# Proteins in the culture medium of cell-walled Chlamydomonas reinhardtii strain 137c (rows 1–230 of 691)

Strain 137c is the cell-walled, flagellated wild-type ancestor of the widely used wall-deficient expression strain UVM4. Cultures were grown with light on acetate-containing TAP medium to mid-exponential phase. The medium was then separated from the cells by gentle tangential-flow microfiltration and concentrated by ultrafiltration with a 3 kDa cutoff, so the proteins are those secreted or shed into the extracellular space.

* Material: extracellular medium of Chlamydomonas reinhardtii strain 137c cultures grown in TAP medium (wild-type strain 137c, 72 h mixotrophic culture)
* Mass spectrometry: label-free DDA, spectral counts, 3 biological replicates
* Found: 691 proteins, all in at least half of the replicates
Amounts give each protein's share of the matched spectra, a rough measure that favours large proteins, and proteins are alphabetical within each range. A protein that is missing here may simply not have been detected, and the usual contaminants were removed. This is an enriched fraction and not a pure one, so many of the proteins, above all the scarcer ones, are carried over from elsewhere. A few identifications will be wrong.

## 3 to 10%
Gene	Protein
CHLREDRAFT_171165	Fibrocystin-like protein
gp2	Cell wall glycoprotein GP2

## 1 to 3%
Symbol	Description
CAH1	Carbonic anhydrase 1
CHLREDRAFT_145838	Predicted protein
CHLREDRAFT_154375	Predicted protein
CHLREDRAFT_189056	Predicted protein
CHLREDRAFT_189752	Predicted protein
CHLREDRAFT_191824	Predicted protein
CHLREDRAFT_193449	Predicted protein
CYN19-2	Peptidyl-prolyl cis-trans isomerase
FAP102	Flagellar associated protein
FAP211	Flagellar associated protein
h43	Fe-assimilating protein 1
ICL1	Isocitrate lyase
MST1	Mastigoneme-like flagellar protein
PHC13	Cell wall protein pherophorin-C13
PHC2	Cell wall protein pherophorin-C2
Q84X68	Flagella membrane glycoprotein 1B

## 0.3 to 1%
Symbol	Protein
AST3	Aspartate aminotransferase
atpA	ATP synthase subunit alpha, chloroplastic
atpB	ATP synthase subunit beta, chloroplastic
CHLREDRAFT_10029	Fibrocystin-L-like protein
CHLREDRAFT_144736	Predicted protein
CHLREDRAFT_146556	Predicted protein
CHLREDRAFT_148211	Predicted protein
CHLREDRAFT_168182	Predicted protein
CHLREDRAFT_177538	Predicted protein
CHLREDRAFT_178713	Leucine-binding protein domain-containing protein
CHLREDRAFT_186470	Pherophorin domain-containing protein
CHLREDRAFT_187642	Predicted protein
CHLREDRAFT_189582	Predicted protein
CHLREDRAFT_205499	Arylsulfatase-like protein
CHLREDRAFT_93758	Predicted protein
CHLRE_06g272050v5	Phosphoglycerate mutase
CRT2	Calreticulin
CYN20-1	Peptidyl-prolyl cis-trans isomerase
FAP103	Nucleoside diphosphate kinase
FAP212	Flagella associated protein
FAP24	Flagellar associated protein
FAS7	Fasciclin-like protein
FEA2	Fe-assimilating protein 2
FMG1-2	Flagella membrane glycoprotein
FTT1	14-3-3-like protein
GAPA	Glyceraldehyde-3-phosphate dehydrogenase A, chloroplastic
GDIC1	Guanosine nucleotide diphosphate dissociation inhibitor
GLH1	Glycoside-hydrolase-like protein
GOX18	Glyoxal or galactose oxidase
GOX6	Glyoxal or galactose oxidase
gp3	Cell wall glycoprotein GP3
GSF1	Ferredoxin-dependent glutamate synthase
HSP70A	Heat shock protein 70A
MDH2	Malate dehydrogenase
METE	Cobalamin-independent methionine synthase
METM	S-adenosylmethionine synthase
MMP13	Matrix metalloproteinase-like protein
MMP2	Matrix metalloproteinase
MMP3	Matrix metalloproteinase
PDI	Protein disulfide-isomerase
PGH1	Enolase
PGK1	Phosphoglycerate kinase
Q3HTK2	Pherophorin-C5 protein
rbcL	Ribulose bisphosphate carboxylase large chain
TRK1	Transketolase
VLE	Subtilase-like serine protease
VSP6	Hydroxyproline-rich cell wall protein

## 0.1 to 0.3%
Gene	Protein
A8J0N7	Phosphoenolpyruvate carboxykinase, splice variant
A8JFY9	Serine glyoxylate aminotransferase
ACH1	Aconitate hydratase, mitochondrial
ACS3	Acetyl-coenzyme A synthetase
AGT1	Alanine-glyoxylate transaminase
ALDCHL	Fructose-bisphosphate aldolase 1, chloroplastic
ARG7	Argininosuccinate lyase
ASP2	Pepsin-type aspartyl protease
AST1	Aspartate aminotransferase
ATPC	ATP synthase gamma chain, chloroplastic
BCA2	Branched-chain-amino-acid aminotransferase
CAT1	Catalase
CEP1	Cysteine endopeptidase
CHLREDRAFT_105845	Predicted protein
CHLREDRAFT_131002	Uncharacterized protein
CHLREDRAFT_134489	Uncharacterized protein
CHLREDRAFT_138508	procollagen-proline 4-dioxygenase
CHLREDRAFT_141595	Predicted protein
CHLREDRAFT_142120	Predicted protein
CHLREDRAFT_142299	Predicted protein
CHLREDRAFT_143087	Predicted protein
CHLREDRAFT_144889	Predicted protein
CHLREDRAFT_144961	Predicted protein
CHLREDRAFT_145343	Predicted protein
CHLREDRAFT_145344	Predicted protein
CHLREDRAFT_145706	Predicted protein
CHLREDRAFT_14724	Predicted protein
CHLREDRAFT_148239	Predicted protein
CHLREDRAFT_152340	Peptidase M14 domain-containing protein
CHLREDRAFT_155479	Predicted protein
CHLREDRAFT_158973	Uncharacterized protein
CHLREDRAFT_166144	Predicted protein
CHLREDRAFT_168389	Predicted protein
CHLREDRAFT_170313	DUF2252 domain-containing protein
CHLREDRAFT_171221	Predicted protein
CHLREDRAFT_172610	Predicted protein
CHLREDRAFT_172805	Predicted protein
CHLREDRAFT_173242	Predicted protein
CHLREDRAFT_175296	Predicted protein
CHLREDRAFT_177027	Predicted protein
CHLREDRAFT_180172	Nucleoside diphosphate kinase
CHLREDRAFT_183515	Uncharacterized protein
CHLREDRAFT_183696	Allene oxide cyclase barrel-like domain-containing protein
CHLREDRAFT_184895	CBS domain-containing protein
CHLREDRAFT_186203	Predicted protein
CHLREDRAFT_186625	Hydroxyproline-rich glycoprotein
CHLREDRAFT_186769	Predicted protein
CHLREDRAFT_187032	Predicted protein
CHLREDRAFT_187652	Pherophorin domain-containing protein
CHLREDRAFT_188210	Predicted protein
CHLREDRAFT_188816	Predicted protein
CHLREDRAFT_188843	Uncharacterized protein
CHLREDRAFT_188887	Predicted protein
CHLREDRAFT_189019	Predicted protein
CHLREDRAFT_189583	Predicted protein
CHLREDRAFT_189870	Uncharacterized protein
CHLREDRAFT_190601	Chitinase domain-containing protein 1
CHLREDRAFT_190605	Predicted protein
CHLREDRAFT_190697	Predicted protein
CHLREDRAFT_191070	Predicted protein
CHLREDRAFT_191447	Predicted protein
CHLREDRAFT_191987	N-acetyl-gamma-glutamyl-phosphate reductase
CHLREDRAFT_192126	Predicted protein
CHLREDRAFT_192833	Uncharacterized protein
CHLREDRAFT_193324	Predicted protein
CHLREDRAFT_193699	Predicted protein
CHLREDRAFT_194003	Predicted protein
CHLREDRAFT_205523	FAD/FMN-containing dehydrogenase
CHLREDRAFT_39139	Predicted protein
CHLREDRAFT_82208	Predicted protein
CHLREDRAFT_82920	Predicted protein
CHLREDRAFT_95693	Predicted protein
CPR1	Cysteine protease-related protein
Cpx1	Coproporphyrinogen III oxidase
CPY3	Carboxypeptidase
DPA1	LL-diaminopimelate aminotransferase
EEF1	Eukaryotic translation elongation factor 1 alpha 1
EFG2	Elongation factor 2
erb14	14-3-3 protein
FAP113	Flagellar associated protein
FAP162	Flagellar associated protein
FAP277	Flagellar associated protein, protease inhibitor-like protein
FKB15-2	Peptidylprolyl isomerase
FKB15-4	Peptidylprolyl isomerase
FNR1	Ferredoxin--NADP reductase
FSD1	Superoxide dismutase
GBLP	Small ribosomal subunit protein RACK1
GLN2	Glutamine synthetase, chloroplastic
GOX17	Glyoxal or galactose oxidase
GOX4	Glyoxal or galactose oxidase
GSHR1	Glutathione reductase
GSTS2	Glutathione S-transferase
GUA1	GMP synthetase
HDS1	1-hydroxy-2-methyl-2-(E)-butenyl 4-diphosphate synthase
HRP3	Hydroxyproline-rich cell wall protein
HSP70B	Heat shock protein 70B
HSP70G	ER-located HSP110/SSE-like protein
HSP90A	Heat shock protein 90A
IDH3	Isocitrate dehydrogenase
ISG-C1	Hydroxyproline-rich cell wall protein
LC1	Dynein axonemal light chain 1
MDAR1	Monodehydroascorbate reductase
MDH4	Malate dehydrogenase, mitochondrial
MMP6	Metalloproteinase of VMP family
OASTL4	Cysteine synthase
PCP1	Papain-type cysteine protease
PETE	Plastocyanin, chloroplastic
PFL1	Pyruvate-formate lyase
PGI1	Glucose-6-phosphate isomerase
PHC18	Cell wall protein pherophorin-C18
PHC3	Cell wall protein pherophorin-C3
PHC8	Cell wall protein pherophorin-C8
PHC9	Cell wall protein pherophorin-C9
PHOB	Alpha-1,4 glucan phosphorylase
POA1	Proteasome subunit alpha type
PRKA	Phosphoribulokinase, chloroplastic
PST1	Phosphoserine aminotransferase
PURA	Adenylosuccinate synthetase, chloroplastic
RB38	38 kDa RNA-binding protein
RBCS2	Ribulose bisphosphate carboxylase small subunit, chloroplastic 2
RPL4	Ribosomal protein L4
SAH1	Adenosylhomocysteinase
SBD1	Selenium binding protein
SEBP1	Sedoheptulose-1,7-bisphosphatase
SHMT2	Serine hydroxymethyltransferase
SODA	Superoxide dismutase [Mn], mitochondrial
thioredoxin	2-cys peroxiredoxin, chloroplastic
THO2	Oligoendopeptidase
THO3	Oligopeptidase A
TRXH	Thioredoxin H-type
UBA1	Ubiquitin-activating enzyme E1
UGD2	UDP-glucose 6-dehydrogenase

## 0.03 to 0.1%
Gene name	Name
AAD1	Acetohydroxyacid dehydratase
AGS1	Argininosuccinate synthase
ALAD	Delta-aminolevulinic acid dehydratase
apx1	Ascorbate peroxidase
AST4	Aspartate aminotransferase
CAH2	Carbonic anhydrase 2
CAT2	Catalase/peroxidase
CGL4	Predicted protein
CHLREDRAFT_108071	Predicted protein
CHLREDRAFT_111255	Predicted protein
CHLREDRAFT_111330	Methylenetetrahydrofolate reductase
CHLREDRAFT_131059	AIR synthase-related protein
CHLREDRAFT_133008	Acyl-coa-binding protein
CHLREDRAFT_140948	Predicted protein
CHLREDRAFT_145134	Predicted protein
CHLREDRAFT_162449	Predicted protein
CHLREDRAFT_173804	Predicted protein
CHLREDRAFT_174693	Predicted protein
CHLREDRAFT_175746	S-formylglutathione hydrolase
CHLREDRAFT_186891	Predicted protein
CHLREDRAFT_193579	Predicted protein
CHLRE_10g456050v5	NAD(P)H dehydrogenase (quinone)
EZY11	UDP-Glucose:protein transglucosylase
FAP179	Flagellar associated protein
GAPN1	Glyceraldehyde 3-phosphate dehydrogenase, nonphosphorylating
GCSP	Glycine cleavage system P protein
GOX3	Glyoxal or galactose oxidase
PHC1	Cell wall protein pherophorin-C1
PHOA	Alpha-1,4 glucan phosphorylase
POA6	Proteasome subunit alpha type
POA7	Proteasome endopeptidase complex
RPS4	40S ribosomal protein S4
TBA1	PsbA translation factor

Much of the list consists of proteins expected outside a walled, flagellated alga: the hydroxyproline-rich wall glycoprotein GP2, several pherophorins, matrix metalloproteinases that remodel the wall, the mastigoneme protein MST1, a flagellar membrane glycoprotein, the iron-assimilation proteins FEA1 and FEA2, and periplasmic carbonic anhydrase CAH1. Isocitrate lyase, phosphoglycerate kinase, enolase and Rubisco large subunit also rank fairly high, which most likely reflects some leakage from lysed cells rather than true secretion. Isocitrate lyase is abundant in acetate-grown cells.